Title: fam49a (Family with sequence similarity 49 member A) in Danio rerio [A0A0R4IMR9]

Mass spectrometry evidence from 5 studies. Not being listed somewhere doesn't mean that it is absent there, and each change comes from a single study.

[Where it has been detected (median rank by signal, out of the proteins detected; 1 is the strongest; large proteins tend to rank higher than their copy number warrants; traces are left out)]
• embryo [no. 2100 of 5700 (2 studies, 990 to 3100)]
• larva [no. 2600 of 6000 (1 study)]
• sperm [no. 3000 of 4700 (1 study)]
• PAC2 cells [no. 4300 of 6400 (1 study)]